Glycine max LOC100808578 – Uncharacterized protein

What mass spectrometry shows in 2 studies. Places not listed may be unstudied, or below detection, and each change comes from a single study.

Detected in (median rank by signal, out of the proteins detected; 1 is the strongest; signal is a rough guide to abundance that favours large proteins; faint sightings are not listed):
- root — no. 3400 of 5500 (1 study)
- leaf — no. 4000 of 7200 (1 study)

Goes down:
- roots including hypocotyl of 4-day-old soybean seedlings, cultivar Enrei | flooding (2 days) vs non-flooded, in wild type | 2.6-fold (n=3)